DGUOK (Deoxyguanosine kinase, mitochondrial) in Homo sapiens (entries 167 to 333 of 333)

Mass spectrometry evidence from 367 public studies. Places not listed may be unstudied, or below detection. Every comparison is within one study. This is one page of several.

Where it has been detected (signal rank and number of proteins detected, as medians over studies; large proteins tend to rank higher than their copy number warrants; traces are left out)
  K562 cells [#4000 of 6900 (6 studies, 3300 to 4700)]
  embryoid bodies [#4100 of 7200 (1 study)]
  leukemic stem/progenitor cells [#4300 of 7800 (1 study)]
  peripheral blood AML blasts [#3600 of 5500 (1 study)]
  Huh7 cells (Homo sapiens with SARS coronavirus) [#3900 of 6500 (1 study)]
  thoracic aorta [#4000 of 6800 (1 study)]
  Jurkat cells [#4100 of 7000 (6 studies, 2900 to 5000)]
  A549 cells (Homo sapiens with Influenza B virus) [#3600 of 5300 (1 study)]
  pericytes [#4000 of 6500 (1 study)]
  BT-549 cells [#4100 of 7000 (1 study)]
  SW620 cells [#4200 of 7200 (2 studies, 4100 to 4300)]
  PNT1A cells [#3600 of 5300 (1 study)]
  T47D cells [#4000 of 6400 (2 studies, 3800 to 4100)]
  neural stem cells [#4500 of 8400 (2 studies, 3700 to 5400)]
  A431 cells [#4400 of 8000 (2 studies, 4400 to 4500)]
  K029A cells [#4100 of 6600 (1 study)]
  HFFF-TERT fibroblasts (Homo sapiens with Vaccinia virus) [#4000 of 6500 (2 studies, 3900 to 4200)]
  DLD-1 cells [#4800 of 9300 (2 studies, 4600 to 5100)]
  PC-3 cells [#4500 of 7900 (2 studies, 4300 to 4700)]
  NCI-H1975 cells [#4500 of 7900 (1 study)]
  HEK293T cells [#4300 of 7300 (6 studies, 4000 to 5400)]
  neural progenitor cells [#4400 of 7500 (2 studies, 4100 to 4600)]
  microglia [#4300 of 7200 (1 study)]
  OV231 cells [#4300 of 7200 (1 study)]
  BT-20 cells [#4600 of 8100 (1 study)]
  exocrine pancreas [#4200 of 6700 (1 study)]
  iPSC-derived neural cells [#4600 of 8300 (1 study)]
  SW1990 cells [#4200 of 7000 (1 study)]
  SaOS-2 cells [#4200 of 7000 (1 study)]
  HFFF-TERT fibroblasts [#4100 of 6400 (2 studies, 3900 to 4300)]
  HEK293 cells [#4500 of 7600 (12 studies, middle half 4300 to 4700)]
  BLM cells [#4500 of 7700 (1 study)]
  SUM159PT cells [#4300 of 7200 (1 study)]
  D283 Med cells [#5000 of 9600 (1 study)]
  MIA PaCa-2 cells [#4300 of 7000 (3 studies, 4100 to 4900)]
  A375 cells [#4700 of 8100 (3 studies, 4500 to 6000)]
  prostate cancer organoids [#4400 of 7100 (1 study)]
  foreskin fibroblasts [#4400 of 7200 (1 study)]
  HT-29 cells [#5100 of 9400 (2 studies, 5000 to 5200)]
  WM239A cells [#4400 of 7200 (1 study)]
  embryonic stem cells [#5000 of 9000 (3 studies, 4500 to 6100)]
  LNCaP cells [#4200 of 6600 (3 studies, 3700 to 5100)]
  HFFF2 cells [#4300 of 6700 (1 study)]
  exocrine pancreas parenchyma [#4000 of 5900 (1 study)]
  glioblastoma cells [#4500 of 7200 (1 study)]
  pericytes (Homo sapiens with Severe acute respiratory syndrome coronavirus 2) [#4300 of 6500 (1 study)]
  SW1463 cells [#4900 of 8600 (1 study)]
  HAP1 cells [#4500 of 7300 (6 studies, 2700 to 4700)]
  SU.86.86 cells [#4700 of 7900 (1 study)]
  NCI-H660 cells [#5200 of 9500 (1 study)]
  induced pluripotent stem cells [#4600 of 7500 (8 studies, middle half 4200 to 4800)]
  pericytes (Homo sapiens with Human immunodeficiency virus 1 with Severe acute respiratory syndrome coronavirus 2) [#4300 of 6500 (1 study)]
  head and neck squamous cell carcinoma tumor [#5100 of 9200 (1 study)]
  22Rv1 cells [#4500 of 7000 (2 studies, 3800 to 5100)]
  TT cells [#4800 of 8100 (1 study)]
  cultured cancer cells [#4900 of 8300 (1 study)]
  T-REx-293 cells [#5200 of 8900 (1 study)]
  intestinal organoid monolayers (Homo sapiens with microbial community) [#4300 of 6300 (1 study)]
  PSN1 cells [#5200 of 8900 (1 study)]
  SK-MEL-28 cells [#5800 of 11000 (1 study)]
  GP2d cells [#4600 of 6700 (1 study)]
  liver sinusoidal endothelial cells [#4600 of 6800 (1 study)]
  OVCAR-3 cells [#5200 of 8700 (2 studies, 3600 to 6800)]
  melanoma [#4800 of 7400 (2 studies, 4700 to 4900)]
  pancreatic tumor [#5100 of 8200 (2 studies, 4200 to 6000)]
  OV81.2 cells [#4800 of 7200 (1 study)]
  lung [#5600 of 9800 (2 studies, 5100 to 6000)]
  A-498 cells [#4800 of 7400 (1 study)]
  EA.hy926 cells [#5000 of 7900 (2 studies, 4100 to 5900)]
  fibroblasts (Homo sapiens with human cytomegalovirus) [#4600 of 6600 (1 study)]
  HUVEC [#5000 of 7700 (2 studies, 3500 to 6400)]
  MEL202 R625G-DEG cells [#5000 of 7900 (1 study)]
  PANC-1 cells [#5200 of 8400 (3 studies, 4500 to 5600)]
  MM.1S cells [#4800 of 7000 (3 studies, 3800 to 5600)]
  skin organoid epidermis [#4800 of 7100 (1 study)]
  placenta barrier model [#4900 of 7200 (1 study)]
  HCT116 cells [#5200 of 8300 (7 studies, 3500 to 6500)]
  ARPE-19 cells [#5300 of 8300 (1 study)]
  A2780 cells [#5100 of 7600 (2 studies, 4900 to 5200)]
  1321N1 cells [#6200 of 11000 (1 study)]
  LS1034 cells [#5300 of 7900 (1 study)]
  Merkel cell carcinoma xenograft tumor (Homo sapiens with Mus musculus) [#6200 of 11000 (1 study)]
  RC-K8 cells [#5400 of 7800 (1 study)]
  prostate cancer cells [#6000 of 9600 (1 study)]
  HEK293 Flp-In cells [#5700 of 8400 (1 study)]
  KYSE-270 cells [#5700 of 8300 (1 study)]
  lentoid bodies [#6000 of 8700 (1 study)]
  LS180 cells [#7000 of 11000 (1 study)]
  kidney tubular epithelial cells [#6400 of 9200 (1 study)]
  MDA-MB-468 cells [#7300 of 11000 (1 study)]

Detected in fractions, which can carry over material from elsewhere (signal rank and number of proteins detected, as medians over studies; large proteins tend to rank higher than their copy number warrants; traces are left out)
  U2OS cells, mitochondrial membranes [#740 of 3600 (1 study)]
  K562 cells, mitochondria soluble fraction [#630 of 2200 (1 study)]
  U2OS cells, mitochondria-enriched membranes [#920 of 3900 (1 study)]
  MDA-MB-231 cells, membranes [#1200 of 4300 (1 study)]

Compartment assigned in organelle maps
  mitochondrion [U2OS cells, NCI-H1975 cells, NCI-H2009 cells, Flp-In 293 cells, liver, HEK293 cells, SGBS adipocytes, THP-1 cells, A549 cells]

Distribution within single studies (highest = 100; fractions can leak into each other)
  MCF7 cells 100, HCC70 cells 79, BT-549 cells 74, HCC1937 cells 74, down to SK-BR-3 cells 39
  MDA-MB-231 cells 100, HCC1599 cells 99, HCC2157 cells 67, HCC1937 cells 65, down to MDA-MB-468 cells 49
  COG-LL-394h cells 100, MOLT-13 cells 93, MN-60 cells 93, COG-LL-355h cells 88, down to MOLT-16 cells 32
  SK-MEL-2 cells 100, NCI-H2030 cells 71, SK-MEL-147 cells 62, LPS141 cells 56, down to BLM cells 36
  fractions of neural stem cells: cytosol 100, whole 93, nucleus 46
  fractions of MDA-MB-231 cells: motile vesicles 100, blebbisomes 43, large extracellular vesicles 34, small extracellular vesicles 10

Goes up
  human 22Rv1 prostate cancer cells vs human RWPE-1 benign prostate epithelial cells; 22Rv1 prostate cancer cells vs benign RWPE-1 cells, both in MEM: 1.7x (n=3)
  adrenal gland tissue from children; adrenocortical tumour vs normal adrenal tissue: 1.8x (n=32)
  10-week cortical organoids differentiated from human induced pluripotent stem cells vs human induced pluripotent stem cells (UCLiOO017-A-1 line); cortical organoids (IDMA medium) vs undifferentiated iPSCs: 3x (n=3)
  10-week cortical organoids differentiated from human induced pluripotent stem cells vs human induced pluripotent stem cells (UCLiOO017-A-1 line); cortical organoids (BrainPhys medium) vs undifferentiated iPSCs: 4.3x (n=3)
  cultured human cells (FamB set); Torin plus ATR inhibitor vs Torin alone: 1.4x (n=4)
  human neural stem cells differentiated in culture for 14 days vs human neural stem cells in culture; 14 days of differentiation (PBS) vs undifferentiated: 1.7x (n=3)
  embryoid bodies differentiated from human H9 embryonic stem cells vs human H9 embryonic stem cells; embryoid body differentiation vs undifferentiated stem cells: 1.3x (n=3)
  human HEK293 wild-type cells; hypoxia (1% O2, 1 week) vs normoxia (21% O2): 2.1x (n=3)
  human HMC3 microglial cells; Torin2 (24 h) vs DMSO: 1.6x (n=3)
  human HT29 colorectal cancer cells; PHD2 and GSTP1 double knockout vs control: 1.8x (n=3)
  human hiPSC-derived Ngn2-induced neurons vs human hiPSCs; Ngn2-induced neurons (18 days) vs hiPSCs: 4x (n=2)
  human iPSC-derived NGN2-induced glutamatergic neurons; differentiation time point 10 vs time point 1: 3.6x (n=2)
  H9 human embryonic stem cells differentiating into induced neurons by NGN2 induction; day 4 vs day 0 of neuronal differentiation: 1.5x (n=2)
  H9 human embryonic stem cells differentiating into induced neurons by NGN2 induction; day 6 vs day 0 of neuronal differentiation: 1.7x (n=2)
  H9 human embryonic stem cells differentiating into induced neurons by NGN2 induction; day 8 vs day 0 of neuronal differentiation: 2x (n=2)
  H9 human embryonic stem cells differentiating into induced neurons by NGN2 induction; day 10 vs day 0 of neuronal differentiation: 2.2x (n=2)
  H9 human embryonic stem cells differentiating into induced neurons by NGN2 induction; day 12 vs day 0 of neuronal differentiation: 2.1x (n=2)
  human iPSC-derived cells carrying doxycycline-inducible NGN2, cultured feeder-free; day 7 of neuronal induction vs undifferentiated iPSCs: 2.5x (n=3)
  human iPSC-derived cells carrying doxycycline-inducible NGN2, cultured feeder-free; day 14 of neuronal induction vs undifferentiated iPSCs: 3.1x (n=3)
  human induced pluripotent stem cells differentiated into keratinocytes in culture; day 17 of differentiation vs day 0: 1.6x (n=5)
  human KOLF2.1J iPSCs differentiated into neurons in culture; day 10 of neuronal differentiation vs undifferentiated iPSCs: 1.8x (n=5)
  human KOLF2.1J iPSCs differentiated into neurons in culture; day 28 of neuronal differentiation vs undifferentiated iPSCs: 1.7x (n=5)
  human Ff-I01 iPSCs differentiated into hepatocyte-like cells in 2D culture; day 11 of differentiation vs day 0 iPSCs: 1.5x (n=3)
  human Ff-I01 iPSCs differentiated into hepatocyte-like cells in 2D culture; day 13 of differentiation vs day 0 iPSCs: 2.6x (n=3)
  human Ff-I01 iPSCs differentiated into hepatocyte-like cells in 2D culture; day 17 of differentiation vs day 0 iPSCs: 5.6x (n=2)
  human Ff-I01 iPSCs differentiated into hepatocyte-like cells in 2D culture; day 21 of differentiation vs day 0 iPSCs: 2.9x (n=3)
  human LNCaP prostate cancer cells vs human RWPE-1 benign prostate epithelial cells; LNCaP prostate cancer cells vs benign RWPE-1 cells, both in MEM: 1.8x (n=3)
  human LUHMES cells differentiated towards neurons in culture; day 15 of differentiation vs day 0, wild type: quantified only in WT day 15 (n=3)
  human MCF7 breast cancer cells; long-term estrogen deprivation vs parental regular medium: 1.7x (n=3)
  human MDA-MB-231 breast cancer cells; palbociclib (7 days) vs DMSO, in serum-containing medium: 1.6x (n=2)
  human MDA-MB-231 breast cancer cells; palbociclib (7 days) vs DMSO, serum-free medium for the last 24 h: 1.7x (n=3)
  human MDA-MB-468 breast cancer cells; CD44 siRNA knockdown vs control: 1.4x (n=3)
  human OMM2.5 uveal melanoma cells expressing Cas9 with a doxycycline-inducible CDS2 sgRNA; doxycycline-induced CDS2 knockout vs DMSO vehicle: 1.8x (n=3)
  human PANC-1 pancreatic cancer cells; RMC-7977 (168 h) vs DMSO: 1.9x (n=3)
  human PaTu-8902 pancreatic cancer cells; 500 nM brequinar (7 days) vs DMSO: 1.5x (n=3)
  human PC3 prostate cancer cells vs human RWPE-1 benign prostate epithelial cells; PC3 prostate cancer cells vs benign RWPE-1 cells, both in MEM: 1.6x (n=3)
  human ReNcell neural stem cells differentiated into neurons; day 3 vs day 0 of neuronal induction, 2D culture: 1.7x (n=2)
  human ReNcell neural stem cells differentiated into neurons; day 8 vs day 0 of neuronal induction, 2D culture: 2.3x (n=2)
  human ReNcell neural stem cells differentiated into neurons; day 18 vs day 0 of neuronal induction, 2D culture: 2.3x (n=2)
  human ReNcell neural stem cells differentiated into neurons; day 3 vs day 0 of neuronal induction, 3D culture: 1.7x (n=2); this study has 2 more such comparisons
  human SH-SY5Y neuroblastoma cells; retinoic acid (7 days) vs vehicle: quantified only in RA 7 d (n=3)
  human SH-SY5Y neuroblastoma cells; differentiated vs undifferentiated, wild type: 1.6x (n=3)
  human SH-SY5Y neuroblastoma cells; differentiation for 10 days vs undifferentiated, wild type: 1.6x (n=3)
  human pluripotent stem cells differentiating into cerebral organoids; 8 days vs 0 min of differentiation: 1.4x (n=4)
  PMA-differentiated human THP-1 macrophages; MVA infection (12 h) vs mock-infected (12 h): 1.4x (n=2)
  PMA-differentiated human THP-1 macrophages; MVA infection with cytosine arabinoside (12 h) vs mock-infected (12 h): 1.3x (n=2)
  tissue-engineered human veins; reconditioning with whole blood vs decellularized: 2.3x (n=15)

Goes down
  primary B cells isolated from human peripheral blood and cultured; EBV infection (2 days) vs uninfected: 1.8x (n=3)
  primary B cells isolated from human peripheral blood and cultured; EBV infection (4 days) vs uninfected: 3.4x (n=3)
  primary B cells isolated from human peripheral blood and cultured; EBV infection (7 days) vs uninfected: 3.4x (n=3)
  primary B cells isolated from human peripheral blood and cultured; EBV infection (14 days) vs uninfected: 3.3x (n=3)
  primary B cells isolated from human peripheral blood and cultured; EBV infection (28 days) vs uninfected: 3.2x (n=3)
  human C3A hepatocellular carcinoma cells; 3D culture vs 2D culture: 1.5x (n=3)
  primary chronic lymphocytic leukemia B cells from peripheral blood of patients, cultured ex vivo; 96 h after BCR stimulation vs before stimulation: 1.6x (n=6)
  human induced pluripotent stem cells 201B7 vs human dermal fibroblasts HDF1388 in culture; iPSC 201B7 vs parental dermal fibroblasts: 5x (n=3)
  human K029A melanoma cells; chronic BRAF-inhibitor resistant vs parental, both DMSO-treated: 1.5x (n=3)
  human induced pluripotent stem cell-derived retinal pigment epithelium monolayers; 48 h after enzymatic dissociation vs undissociated monolayer: 1.5x (n=3)

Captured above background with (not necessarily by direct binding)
  antibody-guided proximity-labeling pull-downs from human HEK293T cells; anti-SSBP1 antibody vs control IgG: quantified only in SSBP1 antibody (n=3)

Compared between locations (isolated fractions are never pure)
  extracellular vesicles isolated by density gradient from postmortem brain tissue of individuals with Alzheimer's disease; density fraction 7 (mitochondria-enriched EVs) vs fraction 4 (endo-lysosomal-enriched EVs): 2.2x higher (n=8)
  Homo sapiens CD4+ T cells; membrane/organelle fraction vs cytosol, resting cells: 2.8x higher (n=3)
  Homo sapiens; HepG2 cells vs PH5CH hepatocytes: 5.2x higher (n=3)
  Homo sapiens; HUVECs vs iPSCs: 2.1x higher (n=3)
  extracellular vesicles from human MDA-MB-231 breast cancer cells; MoVes vs small EVs: 9.9x higher (n=3)
  human neural stem cells; nucleus vs cytosol: 2.2x lower (n=4)
  Homo sapiens; islets vs exocrine tissue, non-pregnant: 1.6x higher (n=6)
  Homo sapiens; regulatory T cells vs conventional CD4+ T cells: 1.8x lower (n=3)